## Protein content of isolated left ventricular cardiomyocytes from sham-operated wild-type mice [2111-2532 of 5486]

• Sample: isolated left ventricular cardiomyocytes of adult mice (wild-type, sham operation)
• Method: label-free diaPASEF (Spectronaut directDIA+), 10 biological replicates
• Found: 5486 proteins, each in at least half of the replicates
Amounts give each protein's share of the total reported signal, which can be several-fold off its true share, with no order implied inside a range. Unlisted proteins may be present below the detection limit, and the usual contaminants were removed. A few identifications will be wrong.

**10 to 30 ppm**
Alanine--tRNA ligase, mitochondrial (Aars2); ATP-binding cassette sub-family B member 6 (Abcb6); ATP-binding cassette sub-family D member 1 (Abcd1); ATP-binding cassette sub-family F member 1 (Abcf1); ATP-binding cassette sub-family F member 2 (Abcf2); 1-acylglycerol-3-phosphate O-acyltransferase ABHD5 (Abhd5); Golgi resident protein GCP60 (Acbd3); ATP-citrate synthase (Acly); Acyl-coenzyme A thioesterase 8 (Acot8); Actin-related protein 10 (Actr10); Disintegrin and metalloproteinase domain-containing protein 10 (Adam10).
ADAMTS-like 5 (Adamtsl5); Alpha-adducin (Add1); Gamma-adducin (Add3); Adiponectin (Adipoq); Proteasomal ubiquitin receptor ADRM1 (Adrm1); Adenylosuccinate lyase (Adsl); Adenylosuccinate synthetase isozyme 2 (Adss2); Protein argonaute-1 (Ago1); Ferroptosis suppressor protein 1 (Aifm2); Aldo-keto reductase family 1, member C19 (Akr1c19); 1,5-anhydro-D-fructose reductase (Akr1e2).
Delta-aminolevulinic acid dehydratase (Alad); Alpha-ketoglutarate-dependent dioxygenase alkB homolog 7, mitochondrial (Alkbh7); Polyunsaturated fatty acid lipoxygenase ALOX12 (Alox12); Polyunsaturated fatty acid 5-lipoxygenase (Alox5); Anthrax toxin receptor 2 (Antxr2); Apoptosis inhibitor 5 (Api5); Apolipoprotein B-100 (Apob); DCC-interacting protein 13-alpha (Appl1); Rho GDP-dissociation inhibitor 2 (Arhgdib); Rho guanine nucleotide exchange factor 15 (Arhgef15); ADP-ribosylation factor-like protein 1 (Arl1).
ADP-ribosylation factor-like protein 2 (Arl2); ADP-ribosylation factor-like protein 8B (Arl8b); Armadillo repeat-containing protein 1 (Armc1); Armadillo repeat-containing protein 10 (Armc10); Actin-related protein 2/3 complex subunit 1A (Arpc1a); GPI-linked NAD(P)(+)--arginine ADP-ribosyltransferase 1 (Art1); Ecto-ADP-ribosyltransferase 4 (Art4); Acid ceramidase (Asah1); Bifunctional purine biosynthesis protein ATIC (Atic); V-type proton ATPase catalytic subunit A (Atp6v1a); V-type proton ATPase subunit C 1 (Atp6v1c1).
V-type proton ATPase subunit E 1 (Atp6v1e1); Beta-1,3-glucosyltransferase (B3glct); Beta-1,4-glucuronyltransferase 1 (B4gat1); Bombesin receptor-activated protein C6orf89 homolog (BC004004); Cholinesterase (Bche); BolA-like protein 1 (Bola1); Biotinidase (Btd); Butyrophilin-like protein 9 (Btnl9); eIF5-mimic protein 2 (Bzw1); Voltage-dependent L-type calcium channel subunit beta-2 (Cacnb2); Calpain-7 (Capn7).
Caprin-1 (Caprin1); T-complex protein 1 subunit beta (Cct2); CD63 antigen (Cd63); Hsp90 co-chaperone Cdc37 (Cdc37); Ceramide synthase 2 (Cers2); Ceramide synthase 4 (Cers4); Pyrethroid hydrolase Ces2e (Ces2e); MICOS complex subunit Mic25 (Chchd6); H(+)/Cl(-) exchange transporter 3 (Clcn3); Lipid scramblase CLPTM1L (Clptm1l); CKLF-like MARVEL transmembrane domain-containing protein 4 (Cmtm4).
Collagen alpha-1(XVIII) chain (Col18a1); Coatomer subunit beta (Copb1); Coatomer subunit gamma-1 (Copg1); Coatomer subunit gamma-2 (Copg2); COP9 signalosome complex subunit 4 (Cops4); Coronin-2B (Coro2b); Cytochrome c oxidase assembly protein COX18, mitochondrial (Cox18); Protein disulfide isomerase Creld1 (Creld1); Adapter molecule crk (Crk); Casein kinase I isoform alpha (Csnk1a1); C-terminal-binding protein 1 (Ctbp1).
Cullin-1 (Cul1); Cullin-2 (Cul2); Cullin-4A (Cul4a); Neuferricin (Cyb5d2); Cytochrome b-245 chaperone 1 (Cybc1); Cytochrome P450, family 4, subfamily f, polypeptide 13 (Cyp4f13); D-2-hydroxyglutarate dehydrogenase, mitochondrial (D2hgdh); DAZ-associated protein 1 (Dazap1); DDB1- and CUL4-associated factor 8 (Dcaf8); m7GpppX diphosphatase (Dcps); Dynactin subunit 2 (Dctn2).
Dynactin subunit 4 (Dctn4); ATP-dependent RNA helicase DDX19A (Ddx19a); Diacylglycerol kinase epsilon (Dgke); ATP-dependent RNA helicase DHX30 (Dhx30); Dip2c protein (Dip2c); H/ACA ribonucleoprotein complex subunit DKC1 (Dkc1); DnaJ heat shock protein family (Hsp40) member C13 (Dnajc13); Dedicator of cytokinesis 9 (Dock9); UDP-N-acetylglucosamine--dolichyl-phosphate N-acetylglucosaminephosphotransferase (Dpagt1); Dipeptidyl peptidase 3 (Dpp3); Dipeptidyl peptidase 8 (Dpp8).
Dual specificity protein phosphatase 3 (Dusp3); Endothelin-1 receptor (Ednra); EF hand domain containing 2 (Efhd2); Peroxisomal bifunctional enzyme (Ehhadh); Eukaryotic translation initiation factor 1A (Eif1a); Eukaryotic translation initiation factor 2A (Eif2a); Eukaryotic translation initiation factor 3 subunit D (Eif3d); Eukaryotic translation initiation factor 3 subunit F (Eif3f); Eukaryotic translation initiation factor 3 subunit G (Eif3g); Eukaryotic translation initiation factor 3 subunit H (Eif3h); Eukaryotic translation initiation factor 3 subunit K (Eif3k).
Eukaryotic translation initiation factor 4E (Eif4e); Eukaryotic translation initiation factor 4 gamma 1 (Eif4g1); Eukaryotic translation initiation factor 5B (Eif5b); ELMO domain-containing protein 2 (Elmod2); ER membrane protein complex subunit 10 (Emc10); Ephrin type-A receptor 4 (Epha4); Enhancer of rudimentary homolog (Erh); Endoplasmic reticulum metallopeptidase 1 (Ermp1); Eukaryotic peptide chain release factor subunit 1 (Etf1); RNA-binding protein EWS (Ewsr1); Exocyst complex component 4 (Exoc4).
FAS-associated factor 2 (Faf2); Fumarylacetoacetase (Fah); Protein FAM210B, mitochondrial (Fam210b); FAST kinase domains 5 (Fastkd5); F-box only protein 40 (Fbxo40); IgG receptor FcRn large subunit p51 (Fcgrt); FH1/FH2 domain-containing protein 3 (Fhod3); Peptidyl-prolyl cis-trans isomerase FKBP10 (Fkbp10); Peptidyl-prolyl cis-trans isomerase FKBP4 (Fkbp4); Flavin-containing monooxygenase 5 (Fmo5); Far upstream element-binding protein 1 (Fubp1).
FUN14 domain-containing protein 1 (Fundc1); RNA-binding protein FUS (Fus); Lysosomal alpha-glucosidase (Gaa); Polypeptide N-acetylgalactosaminyltransferase 2 (Galnt2); Trifunctional purine biosynthetic protein adenosine-3 (Gart); Lysosomal acid glucosylceramidase (Gba1); 1,4-alpha-glucan-branching enzyme (Gbe1); Guanylate-binding protein 2 (Gbp2); Stalled ribosome sensor GCN1 (Gcn1); Glutathione hydrolase 5 proenzyme (Ggt5); Glycosyltransferase 8 domain-containing protein 1 (Glt8d1).
Glutamine synthetase (Glul); GMP reductase 1 (Gmpr); N-acetylglucosamine-6-sulfatase (Gns); Vesicle transport protein GOT1B (Golt1b); Glypican-4 (Gpc4); Alanine aminotransferase 1 (Gpt); Growth factor receptor-bound protein 2 (Grb2); General transcription factor 3C polypeptide 5 (Gtf3c5); H1.10 linker histone (H1f10); H-2 class II histocompatibility antigen, A-K beta chain (H2-Ab1/H2-Eb1); Hydroxyacylglutathione hydrolase, mitochondrial (Hagh).
Host cell factor 1 (Hcfc1); Haloacid dehalogenase-like hydrolase domain-containing protein 2 (Hdhd2); Haloacid dehalogenase-like hydrolase domain-containing protein 3 (Hdhd3); Beta-hexosaminidase subunit beta (Hexb); Signal peptide peptidase (Hm13); High mobility group protein HMG-I/HMG-Y (Hmga1); Non-histone chromosomal protein HMG-17 (Hmgn2); Heterogeneous nuclear ribonucleoprotein U-like protein 1 (Hnrnpul1); Heterogeneous nuclear ribonucleoprotein U-like protein 2 (Hnrnpul2); Homer protein homolog 1 (Homer1); Haptoglobin (Hp).
HscB iron-sulfur cluster co-chaperone (Hscb); 11-beta-hydroxysteroid dehydrogenase 1 (Hsd11b1); 3-keto-steroid reductase/17-beta-hydroxysteroid dehydrogenase 7 (Hsd17b7); Heat shock 70 kDa protein 4L (Hspa4l); Heat shock protein beta-2 (Hspb2); Immunity-related GTPase family M protein 3 (Igtp); Interferon-inducible GTPase 1 (Iigp1); Interleukin enhancer-binding factor 2 (Ilf2); Interleukin enhancer-binding factor 3 (Ilf3); 2-hydroxyacyl-CoA lyase 2 (Ilvbl); Mitochondrial inner membrane protease subunit 2 (Immp2l).
Inositol-1-monophosphatase (Impa1); Inosine-5'-monophosphate dehydrogenase 2 (Impdh2); Insulin receptor (Insr); Importin-7 (Ipo7); Isochorismatase domain-containing protein 2B (Isoc2b); IST1 homolog (Ist1); KN motif and ankyrin repeat domain-containing protein 3 (Kank3); BTB/POZ domain-containing protein KCTD12 (Kctd12); Potassium channel tetramerisation domain containing 12b (Kctd12b); ER lumen protein-retaining receptor 1 (Kdelr1); Importin subunit alpha-3 (Kpna4).
Kynurenine--oxoglutarate transaminase 1 (Kyat1); Leucine--tRNA ligase, cytoplasmic (Lars1); Phosphatidate phosphatase LPIN1 (Lpin1); Prolow-density lipoprotein receptor-related protein 1 (Lrp1); Leucine-rich repeat-containing protein 39 (Lrrc39); Leucine-rich repeat-containing protein 57 (Lrrc57); Volume-regulated anion channel subunit LRRC8C (Lrrc8c); Leucine-rich single-pass membrane protein 1 (Lsmem1); LYR motif-containing protein 2 (Lyrm2); Protein mago nashi homolog (Magoh); Mitochondrial assembly of ribosomal large subunit protein 1 (Malsu1).
Microtubule-associated protein 4 (Map4); Mitogen-activated protein kinase 12 (Mapk12); Microtubule-associated protein, RP/EB family, member 2 (Mapre2); Myristoylated alanine-rich C-kinase substrate (Marcks); Methionine--tRNA ligase, cytoplasmic (Mars1); Mannan-binding lectin serine protease 1 (Masp1); S-adenosylmethionine synthase isoform type-2 (Mat2a); Acyl-coenzyme A thioesterase MBLAC2 (Mblac2); Malignant T-cell-amplified sequence 1 (Mcts1); Calcium uniporter protein, mitochondrial (Mcu); Protein MEMO1 (Memo1).
Major facilitator superfamily domain-containing protein 10 (Mfsd10); Major facilitator superfamily domain-containing protein 3 (Mfsd3); Migration and invasion enhancer 1 (Mien1); MOB kinase activator 1B (Mob1b/Mob1a); Mannosyl-oligosaccharide glucosidase (Mogs); Mannose-6-phosphate isomerase (Mpi); Mpv17-like protein 2 (Mpv17l2); rRNA methyltransferase 2, mitochondrial (Mrm2); Large ribosomal subunit protein uL30m (Mrpl30); Large ribosomal subunit protein bL32m (Mrpl32); Small ribosomal subunit protein uS10m (Mrps10).
Small ribosomal subunit protein bS18m (Mrps18c); S-methyl-5'-thioadenosine phosphorylase (Mtap); Phosphatidylinositol-3,5-bisphosphate 3-phosphatase MTMR14 (Mtmr14); Myotubularin-related protein 9 (Mtmr9); 5-taurinomethyluridine-[tRNA] synthase subunit MTO1, mitochondrial (Mto1); Mitochondrial translation release factor in rescue (Mtrfr); Mitochondrial ubiquitin ligase activator of NFKB 1 (Mul1); Myosin-1 (Myh1); Unconventional myosin-Id (Myo1d); Myocardial zonula adherens protein (Myzap); N-alpha-acetyltransferase 20 (Naa20).
N-alpha-acetyltransferase 25, NatB auxiliary subunit (Naa25); Alpha-N-acetylgalactosaminidase (Naga); Asparagine--tRNA ligase, cytoplasmic (Nars1); NADH dehydrogenase (ubiquinone) complex I, assembly factor 6 (Ndufaf6); Nectin-2 (Nectin2); NAD(P) transhydrogenase, mitochondrial (Nnt); Ribosyldihydronicotinamide dehydrogenase [quinone] (Nqo2); NSFL1 cofactor p47 (Nsfl1c); Iron-sulfur cluster transfer protein NUBPL (Nubpl); NAD-capped RNA hydrolase NUDT12 (Nudt12); Cleavage and polyadenylation specificity factor subunit 5 (Nudt21).
ADP-ribose pyrophosphatase, mitochondrial (Nudt9); Nuclear transport factor 2 (Nutf2); ORM1-like protein 3 (Ormdl3); Oxysterol-binding protein 1 (Osbp); Oxysterol-binding protein-related protein 8 (Osbpl8); tRNA N6-adenosine threonylcarbamoyltransferase (Osgep); tRNA N6-adenosine threonylcarbamoyltransferase, mitochondrial (Osgepl1); Oligosaccharyltransferase complex subunit OSTC (Ostc); Prolyl 4-hydroxylase subunit alpha-1 (P4ha1); Paralemmin-1 (Palm); Palmdelphin (Palmd).
Probable proline--tRNA ligase, mitochondrial (Pars2); Phosphoenolpyruvate carboxykinase [GTP], mitochondrial (Pck2); Protein-L-isoaspartate O-methyltransferase (Pcmt1); PGC-1 and ERR-induced regulator in muscle protein 1 (Perm1); Peroxisomal membrane protein PEX16 (Pex16); 6-phosphofructo-2-kinase/fructose-2, 6-biphosphatase 2 (Pfkfb2); Glycerol-3-phosphate phosphatase (Pgp); CDP-diacylglycerol--glycerol-3-phosphate 3-phosphatidyltransferase, mitochondrial (Pgs1); Phosphorylase b kinase regulatory subunit beta (Phkb); 14 kDa phosphohistidine phosphatase (Phpt1); Phosphatidylinositol 4-kinase type 2-alpha (Pi4k2a).
GPI-anchor transamidase component PIGS (Pigs); GPI-anchor transamidase component PIGT (Pigt); Phosphatidylinositol transfer protein alpha isoform (Pitpna); Phospholipase A-2-activating protein (Plaa); 1-phosphatidylinositol 4,5-bisphosphate phosphodiesterase (Plcb4); Xaa-Arg dipeptidase (Pm20d2); Bifunctional polynucleotide phosphatase/kinase (Pnkp); GDP-fucose protein O-fucosyltransferase 1 (Pofut1); DNA-directed RNA polymerase II subunit RPB2 (Polr2b); DNA-directed RNA polymerases I, II, and III subunit RPABC1 (Polr2e); Periostin (Postn).
Protein phosphatase 1 regulatory subunit 7 (Ppp1r7); Serine/threonine-protein phosphatase 2A 55 kDa regulatory subunit B alpha isoform (Ppp2r2a); Serine/threonine-protein phosphatase 2A 56 kDa regulatory subunit alpha isoform (Ppp2r5a); Protein phosphatase 3 catalytic subunit alpha (Ppp3ca); Peroxiredoxin-4 (Prdx4); Prolyl endopeptidase (Prep); 5'-AMP-activated protein kinase catalytic subunit alpha-1 (Prkaa1); cAMP-dependent protein kinase catalytic subunit alpha (Prkaca); Protein kinase, cAMP dependent regulatory, type II alpha (Prkar2a); Presenilin-1 (Psen1/Psen2); PC4 and SFRS1-interacting protein (Psip1).
Proteasome subunit beta type-10 (Psmb10); 26S proteasome regulatory subunit 6B (Psmc4); 26S proteasome non-ATPase regulatory subunit 5 (Psmd5); 26S proteasome non-ATPase regulatory subunit 8 (Psmd8); Phosphatidylserine synthase 2 (Ptdss2); Prostaglandin E synthase 3 (Ptges3); Serine/threonine-protein phosphatase 2A activator (Ptpa); Protein preY, mitochondrial (Pyurf); UPF0729 protein C18orf32 homolog (Q91WE4); KH domain-containing RNA-binding protein QKI (Qki); Sulfhydryl oxidase 1 (Qsox1).
Ras-related protein Rab-3D (Rab3d); Ral GTPase activating protein, alpha subunit 1 (Ralgapa1); Serine hydrolase RBBP9 (Rbbp9); RNA-binding protein 25 (Rbm25); RNA-binding motif protein, X chromosome (Rbmx); Resistin (Retn); All-trans-retinol 13,14-reductase (Retsat); Oligoribonuclease, mitochondrial (Rexo2); Raftlin (Rftn1); Rho-related GTP-binding protein RhoC (Rhoc); Rho-related GTP-binding protein RhoG (Rhog).
Aminopeptidase B (Rnpep); Rho-associated protein kinase 1 (Rock1); Ubiquitin-ribosomal protein eS31 fusion protein (Rps27a); Reticulon-1 (Rtn1); RNA transcription, translation and transport factor protein (RTRAF); Protein S100-A1 (S100a1); Protein S100-A4 (S100a4); Store-operated calcium entry-associated regulatory factor (Saraf); SAP domain-containing ribonucleoprotein (Sarnp); Serine--tRNA ligase, cytoplasmic (Sars1); Spliceosome associated factor 3, U4/U6 recycling protein (Sart3).
Secretory carrier-associated membrane protein 1 (Scamp1); Sodium channel protein type 5 subunit alpha (Scn5a); Stromal cell-derived factor 2 (Sdf2); Succinate dehydrogenase assembly factor 3, mitochondrial (Sdhaf3); Vesicle-trafficking protein SEC22b (Sec22b); Protein transport protein Sec23B (Sec23b); Translocation protein SEC63 homolog (Sec63); Selenoprotein F (Selenof); Selenide, water dikinase 1 (Sephs1); Small EDRK-rich factor 2 (Serf2); Serine incorporator 1 (Serinc1).
Alpha-1-antitrypsin 1-4 (Serpina1d); Protein SET (Set); Splicing factor 3A subunit 1 (Sf3a1); Splicing factor 3B subunit 1 (Sf3b1); Splicing factor 3B subunit 6 (Sf3b6); Adapter Sh3bgrl (Sh3bgrl); Endophilin-B1 (Sh3glb1); S-phase kinase-associated protein 1 (Skp1); Tricarboxylate transport protein, mitochondrial (Slc25a1); Mitochondrial dicarboxylate carrier (Slc25a10); Solute carrier family 25 member 16 (Slc25a16).
Mitochondrial basic amino acids transporter (Slc25a29); Solute carrier family 2, facilitated glucose transporter member 1 (Slc2a1); Solute carrier family 35 member B1 (Slc35b1); Sodium-coupled neutral amino acid transporter 3 (Slc38a3); Solute carrier family 41 member 3 (Slc41a3); Anion exchange protein 3 (Slc4a3); Schlafen family member 5 (Slfn5); STE20-like serine/threonine-protein kinase (Slk); SWI/SNF complex subunit SMARCC2 (Smarcc2); Essential MCU regulator, mitochondrial (Smdt1); Small integral membrane protein 8 (Smim8).
Smoothelin (Smtn); WD40 repeat-containing protein SMU1 (Smu1); Synaptosomal-associated protein 23 (Snap23); U1 small nuclear ribonucleoprotein 70 kDa (Snrnp70); U1 small nuclear ribonucleoprotein A (Snrpa); Small nuclear ribonucleoprotein Sm D2 (Snrpd2); NHP2-like protein 1 (Snu13); Sorting nexin-2 (Snx2); Sorting nexin-5 (Snx5); C-Jun-amino-terminal kinase-interacting protein 4 (Spag9); SRSF protein kinase 1 (Srpk1).
FACT complex subunit SSRP1 (Ssrp1); Type 2 lactosamine alpha-2,3-sialyltransferase (St3gal6); Metalloreductase STEAP3 (Steap3); Stromal interaction molecule 1 (Stim1); Serine-threonine kinase receptor-associated protein (Strap); Striatin-interacting proteins 2 (Strip2); Striatin-3 (Strn3); Activated RNA polymerase II transcriptional coactivator p15 (Sub1); Synaptopodin 2-like (Synpo2l); E3 ubiquitin-protein ligase synoviolin (Syvn1); Tafazzin (Tafazzin).
Tapasin (Tapbp); Transmembrane anterior posterior transformation protein 1 (Tapt1); Threonine--tRNA ligase 2, cytoplasmic (Tars3); Tax1-binding protein 3 (Tax1bp3); Transcription elongation regulator 1 (Tcerg1); Tudor domain-containing protein 3 (Tdrd3); Mitochondrial import inner membrane translocase subunit Tim10 B (Timm10b); Mitochondrial import inner membrane translocase subunit Tim8 A (Timm8a1); Translation machinery-associated protein 7 (Tma7); Bax inhibitor 1 (Tmbim6); Transmembrane emp24 domain-containing protein 1 (Tmed1).
Transmembrane emp24 domain-containing protein 3 (Tmed3); Membralin (Tmem259); Tropomodulin-3 (Tmod3); Lamina-associated polypeptide 2, isoforms beta/delta/epsilon/gamma (Tmpo); Transportin-1 (Tnpo1); Target of Myb1 membrane trafficking protein (Tom1); Mitochondrial import receptor subunit TOM40B (Tomm40l); Tumor protein D52-like 2 (Tpd52l2); Transformer-2 protein homolog beta (Tra2b); Trafficking protein particle complex subunit 2-like protein (Trappc2l); Trafficking protein particle complex subunit 4 (Trappc4).
Trafficking protein particle complex subunit 5 (Trappc5); Transcription intermediary factor 1-beta (Trim28); Tripartite motif-containing 63 (Trim63); Tumor susceptibility gene 101 protein (Tsg101); Tetraspanin-7 (Tspan7); Translocator protein (Tspo); Tetratricopeptide repeat protein 38 (Ttc38); Terminal uridylyltransferase 4 (Tut4); Twinfilin-1 (Twf1); Thioredoxin-interacting protein (Txnip); Splicing factor U2AF 65 kDa subunit (U2af2).
Ubiquitin-like modifier-activating enzyme 7 (Uba7); Ubiquitin-conjugating enzyme E2 L3 (Ube2l3); Upstream binding transcription factor, RNA polymerase I (Ubtf); Valine--tRNA ligase (Vars1); Versican core protein (Vcan); Vacuolar protein-sorting-associated protein 25 (Vps25); Vacuolar protein sorting-associated protein 26B (Vps26b); Vacuolar protein-sorting-associated protein 36 (Vps36); Serine/threonine-protein kinase VRK1 (Vrk1); Exportin-1 (Xpo1); Tyrosine--tRNA ligase, cytoplasmic (Yars1).
Y-box-binding protein 1 (Ybx1); Tyrosine-protein kinase Yes (Yes1); Protein YIPF3 (Yipf3); Synaptobrevin homolog YKT6 (Ykt6).